# Itgb1bp1, Integrin beta-1-binding protein 1, Mus musculus

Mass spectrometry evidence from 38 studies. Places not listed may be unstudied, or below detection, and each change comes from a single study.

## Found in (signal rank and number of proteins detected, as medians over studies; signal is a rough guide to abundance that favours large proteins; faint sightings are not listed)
- striatum — rank 3000 of 7800 (3 studies, 2300 to 4000)
- mast cells — rank 3200 of 6600 (1 study)
- fetal liver HSPCs — rank 2500 of 3800 (1 study)
- marginal zone B cells — rank 2900 of 4900 (1 study)
- splenic marginal zone B cells — rank 2900 of 4900 (1 study)
- NIH-3T3 cells — rank 3500 of 6800 (1 study)
- T-cell blasts — rank 2800 of 4100 (1 study)
- T cells — rank 3600 of 6500 (2 studies, 3000 to 4100)
- CD4+ T cells — rank 4100 of 7100 (6 studies, 3100 to 4900)
- B cells — rank 4000 of 6000 (1 study)
- CD8+ T cells — rank 4600 of 7400 (2 studies, 4200 to 5100)
- glomeruli — rank 5400 of 9700 (1 study)
- embryonic fibroblasts — rank 5100 of 7700 (2 studies, 4300 to 5900)
- cerebral cortex — rank 5200 of 7900 (2 studies, 4600 to 5900)
- hippocampus — rank 5500 of 8400 (1 study)
- blood progenitor cells — rank 5600 of 8300 (1 study)

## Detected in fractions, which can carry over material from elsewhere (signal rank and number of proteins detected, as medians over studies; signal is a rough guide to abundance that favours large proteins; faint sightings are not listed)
- T-cell blasts, T-cell immunological synaptosomes — rank 670 of 3300 (1 study)
- striatum, synaptosomes — rank 2200 of 7800 (1 study)

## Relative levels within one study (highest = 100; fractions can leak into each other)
- fractions of 4T1 cells: small extracellular vesicles 100, blebbisomes 53, large extracellular vesicles 31

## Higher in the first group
- primary B cells from mouse lymph nodes; activated vs naive: 11x (n=3)
- CD19+ B cells sorted from lymph nodes of adult C57BL/6 mice; LPS and IL-4 (24 h) vs naive: 3.5x (n=3)
- splenic CD23+ B cells from mice, purified and stimulated in vitro; TLR9 ligand added vs none, in wild-type B cells stimulated with anti-IgM and anti-CD40: 1.4x (n=4)
- B cells purified from lymph nodes of adult C57BL/6 mice; anti-CD40 (40 h) vs naive: 1.7x (n=3)
- B cells purified from lymph nodes of adult C57BL/6 mice; anti-CD40 + IL-4 (40 h) vs naive: 1.6x (n=3)
- sorted CD45-intermediate B220-intermediate IgM-negative pro- and pre-B cell precursors from bone marrow of mice; leukemia with heterozygous mutant IL7R vs control pro/pre-B cells: 2x (n=3)
- spleen of C57BL/6J mice; 4 weeks vs 1 week of age: 2.2x (n=10)

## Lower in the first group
- primary CD4+ T cells from mice transduced with an empty vector; CD3/CD28 activation for 24 h vs non-stimulated, empty vector: 1.6x (n=4)
- primary CD4+ T cells from mice transduced with an empty vector; CD3/CD28 activation for 48 h vs non-stimulated, empty vector: 2.1x (n=4)
- in vitro activated cytotoxic T lymphocytes from mouse, maintained in IL-2; Usp30 knockout vs wild type, both restimulated with anti-CD3 for 4.5 h plus cycloheximide: 1.6x (n=4)
- mouse MH22a hepatoma cells; tirapazamine-resistant subline (kept in 5 µM tirapazamine) vs parental line: 1.4x (n=3)
- sorted male germ cells from mouse testis; zygotene vs leptotene spermatocytes: 1.7x (n=3)
- subcutaneous white adipose tissue of male C57BL/6J mice; cold (5 °C) vs thermoneutral (30 °C), 3 weeks: 1.7x (n=5)

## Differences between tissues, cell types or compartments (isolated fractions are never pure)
- Mus musculus T-cell blasts; TIS vs parental cell lysate: 12x higher (n=3)
- Mus musculus T-cell blasts; exosomes vs parental cell lysate: 19x higher (n=3)
- Mus musculus T-cell blasts; TIS vs parental cell lysate: 34x higher (n=3)

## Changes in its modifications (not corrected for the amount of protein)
- S11 phosphorylation (O35671): mouse 3T3-L1 adipocytes differentiated in culture; dexamethasone vs untreated, both insulin-stimulated: 3.6x lower (n=4)
- S11 phosphorylation (O35671): mouse 3T3-L1 adipocytes differentiated in culture; TNF vs untreated, both insulin-stimulated: 2.4x lower (n=4)
- S11 phosphorylation (O35671): mouse 3T3-L1 adipocytes differentiated in culture; antimycin A vs untreated, both insulin-stimulated: 2.6x lower (n=4)
- S11 phosphorylation (O35671): cortex of 4-6 week-old mice; TrkC D240A;D242A knock-in vs wild type: 1.7x lower (n=4)
- S13 phosphorylation (O35671): mouse 3T3-L1 adipocytes differentiated in culture; insulin (100 nM, 10 min) vs no insulin, in control cells: quantified only in control insulin (n=6)
- S13 phosphorylation (O35671): mouse 3T3-L1 adipocytes differentiated in culture; insulin (100 nM, 10 min) vs no insulin, in MPQ-treated cells: quantified only in MPQ insulin (n=4)
- S14 phosphorylation (O35671): mouse Ba/F3 pro-B cells expressing JAK2 V617F; Ybx1 shRNA knockdown vs non-targeting shRNA: quantified only in Ybx1 knockdown (n=4)
- S14 phosphorylation (O35671): mouse Ba/F3 cells expressing FLT3-ITD with the insertion in the juxtamembrane domain; quizartinib (24 h) vs untreated: 1.8x lower (n=4)
- S16 and/or S17 phosphorylation (O35671): mouse 3T3-L1 adipocytes differentiated in culture; insulin (100 nM, 10 min) vs no insulin, in MPQ-treated cells: 24x higher (n=4)
- S25 phosphorylation (O35671): mouse Ba/F3 pro-B cells expressing JAK2; JAK2 V617F vs wild-type JAK2, both untreated: quantified only in WT untreated (n=4)
- S25 phosphorylation (O35671): mouse Ba/F3 pro-B cells expressing JAK2; EPO vs untreated, wild-type JAK2: quantified only in WT untreated (n=4)
- S25 phosphorylation (O35671): mouse Ba/F3 pro-B cells expressing JAK2 V617F; Ybx1 shRNA knockdown vs non-targeting shRNA: 1.8x lower (n=4)
- S34 phosphorylation (O35671): mouse 3T3-L1 adipocytes differentiated in culture; insulin (100 nM, 10 min) vs no insulin, in control cells: 1.8x lower (n=6)
- S50 phosphorylation (O35671): mouse 3T3-L1 adipocytes differentiated in culture; dexamethasone vs untreated, both unstimulated: 2x higher (n=4)